## Glycine max Phosphoserine aminotransferase (LOC100779355)

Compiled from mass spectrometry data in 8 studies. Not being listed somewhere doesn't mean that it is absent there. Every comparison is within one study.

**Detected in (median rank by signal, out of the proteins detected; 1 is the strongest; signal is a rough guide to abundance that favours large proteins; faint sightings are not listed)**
* radicle; #420 of 3100 (1 study)
* leaf; #460 of 1800 (4 studies, 160 to 900)
* leaf (Glycine max with Tetranychus urticae); #380 of 840 (1 study)
* alternative protein food; #1100 of 4300 (1 study)
* root; #1600 of 5500 (1 study)
* seed; #1500 of 3500 (1 study)